TGGT1_208540, DEAD/DEAH box helicase domain-containing protein in Toxoplasma gondii

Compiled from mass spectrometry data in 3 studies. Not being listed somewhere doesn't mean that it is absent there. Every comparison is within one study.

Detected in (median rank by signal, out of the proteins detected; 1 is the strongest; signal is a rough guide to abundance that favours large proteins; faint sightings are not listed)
tachyzoites [no. 1900 of 4800 (2 studies, 1800 to 1900)]
cultured cells [no. 1600 of 2600 (1 study)]

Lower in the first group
iron depletion (deferoxamine) vs control, in Toxoplasma gondii GT1 tachyzoites purified from infected human foreskin fibroblast cultures: 2.3x (n=3)